# Plekhb2 (Pleckstrin homology domain-containing family B member 2) in Mus musculus [Q9QZC7]

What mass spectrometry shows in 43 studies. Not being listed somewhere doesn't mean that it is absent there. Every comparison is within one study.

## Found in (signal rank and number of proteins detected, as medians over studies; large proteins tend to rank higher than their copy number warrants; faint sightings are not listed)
• colon	#2600 of 8800 (1 study)
• mast cells	#2200 of 6600 (1 study)
• cerebrospinal fluid	#1200 of 1900 (1 study)
• NIH-3T3 cells	#2800 of 6800 (1 study)
• γδT17 cells	#3300 of 6100 (1 study)
• intestinal epithelial cells	#3800 of 7300 (1 study)
• small intestine	#3700 of 6900 (1 study)
• T cells	#4000 of 7400 (1 study)
• cerebellum	#4000 of 6500 (2 studies, 3200 to 4800)
• intestine	#4600 of 8000 (1 study)
• pancreatic islets	#4800 of 8500 (2 studies, 3900 to 5700)
• stomach	#4900 of 7700 (1 study)
• brain	#5100 of 8300 (3 studies, 3100 to 7200)
• cerebral cortex	#4800 of 7100 (2 studies, 4600 to 4900)
• primary neurons	#5400 of 9200 (1 study)
• kidney	#5100 of 7900 (3 studies, 3300 to 6300)
• pancreatic cancer cells	#4800 of 7100 (1 study)
• embryonic fibroblasts	#5400 of 8800 (1 study)
• kidney glomerulus	#5800 of 8800 (1 study)
• thoracic aorta	#5500 of 7900 (1 study)

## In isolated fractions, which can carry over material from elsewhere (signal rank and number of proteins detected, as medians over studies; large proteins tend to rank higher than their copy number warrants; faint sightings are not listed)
• B16-F1 cells, extracellular vesicles	#190 of 1500 (1 study)
• RAW264.7 cells, exosomes	#180 of 790 (1 study)
• B16-F10 cells, extracellular vesicles	#260 of 1400 (2 studies, 220 to 300)
• B16-F1R2 cells, extracellular vesicles	#440 of 1500 (1 study)
• T-cell blasts, exosomes	#930 of 3100 (1 study)

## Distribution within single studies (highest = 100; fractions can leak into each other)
• fractions of 4T1 cells: small extracellular vesicles 100, motile vesicles 8, blebbisomes 1, 2800 g pellet 1, down to large extracellular vesicles 1

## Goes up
• activated vs naive — primary B cells from mouse lymph nodes — quantified only in Activated control (n=3)
• methyl beta-cyclodextrin (24 h) vs vehicle — membrane fraction of bone marrow cells from INR leukemic mice cultured ex vivo — 1.6x (n=3)
• Compound 27 Elovl1 inhibitor (5 days) vs vehicle — cytoplasmic fraction of bone marrow cells from INR leukemic mice co-cultured with bone marrow endothelial cells — 1.6x (n=3)
• CD3/CD28 activation for 24 h vs non-stimulated, empty vector — primary CD4+ T cells from mice transduced with an empty vector — quantified only in Control 24 h (n=4)
• CYLD-deficient vs wild-type, day 3 of reprogramming — mouse embryonic fibroblasts and early iPSC colonies during reprogramming with Yamanaka factors — 1.9x (n=3)
• 4 weeks vs 1 week of age — kidney of C57BL/6J mice — 2.2x (n=10)
• IL-4 and IL-33 vs untreated — cultured primary mouse mast cells — 1.6x (n=4)
• IgE, IL-4 and IL-33 vs untreated — cultured primary mouse mast cells — 1.6x (n=4)
• bafilomycin A1 vs mock — MutuDC dendritic cell line from mouse — 6.5x (n=3)
• beta-cell Vps41 knockout vs floxed control — pancreatic islets of female mice — 4.3x (n=3)

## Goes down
• Zbed6 knockout vs wild type — C2C12 mouse myoblast cells — 2.1x
• day 3 vs day 0 of reprogramming, wild-type — mouse embryonic fibroblasts and early iPSC colonies during reprogramming with Yamanaka factors — 1.7x (n=3)
• proximal tubule megalin deletion vs Cre-negative control, before cardiac arrest and CPR — 24 h urine collections from adult LRP2(fl/fl);apoE-Cre mice — 3.9x (n=2)

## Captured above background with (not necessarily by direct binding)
• LysoTag lysosome IP vs mock IP, wild-type VPS35 — anti-HA pull-downs from immortalized mouse embryonic fibroblasts — 11x (n=6)
• LysoTag lysosome IP vs mock IP, VPS35 D620N — anti-HA pull-downs from immortalized mouse embryonic fibroblasts — 16x (n=6)
• LysoTag lysosome IP vs mock IP — anti-HA pull-downs from homozygous VPS35 D620N knock-in mouse embryonic fibroblasts — 9.1x (n=6)
• RACK2 pull-down vs beads without RACK2, both with 10 uM KIKIC peptide — pull-downs with avidin beads from mouse liver lysate — 2.8x (n=2)
• TMEM192-3xHA anti-HA LysoIP vs untagged background, cells without human APOE — anti-HA lysosome immunoprecipitates from mouse Neuro-2a neuroblastoma cells — 42x (n=3)
• TMEM192-3xHA anti-HA LysoIP vs untagged background, cells expressing human APOE3 — anti-HA lysosome immunoprecipitates from mouse Neuro-2a neuroblastoma cells — 67x (n=3)
• TMEM192-3xHA anti-HA LysoIP vs untagged background, cells expressing human APOE4 — anti-HA lysosome immunoprecipitates from mouse Neuro-2a neuroblastoma cells — 58x (n=3)

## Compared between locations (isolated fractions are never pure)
• MoVes vs small EVs — extracellular vesicles from mouse 4T1 breast cancer cells — 12x lower (n=3)
• MoVes vs large EVs — extracellular vesicles from mouse 4T1 breast cancer cells — 5.8x higher (n=3)
• kidney vs liver, ZT4 — Mus musculus nuclear extract — quantified only in Kidney ZT4 (n=3)
• kidney vs liver, ZT7 — Mus musculus nuclear extract — 6.4x higher (n=3)
• exosomes vs parental cell lysate — Mus musculus T-cell blasts — quantified only in CD8 exosomes (n=3)